# Kryptolebias marmoratus XP_017279178.1 (electron transfer flavoprotein subunit beta)

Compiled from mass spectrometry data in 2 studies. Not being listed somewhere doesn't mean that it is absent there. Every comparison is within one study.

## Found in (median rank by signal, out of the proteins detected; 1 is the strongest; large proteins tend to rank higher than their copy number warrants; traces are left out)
- liver  #130 of 800 (1 study)
- forebrain  #320 of 1200 (1 study)
- brain  #280 of 810 (1 study)